EMC7 ER membrane protein complex subunit 7 in Chlorocebus sabaeus [A0A0D9R409]

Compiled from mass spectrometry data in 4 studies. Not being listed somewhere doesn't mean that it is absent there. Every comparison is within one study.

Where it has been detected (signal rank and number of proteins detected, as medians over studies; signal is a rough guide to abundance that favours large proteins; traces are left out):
- COS-7 cells; rank 1800 of 7900 (1 study)
- Vero E6 cells; rank 1900 of 5100 (2 studies, 1700 to 2100)
- Vero E6 cells (Chlorocebus sabaeus with Severe acute respiratory syndrome coronavirus 2); rank 2200 of 4400 (3 studies, 1500 to 2400)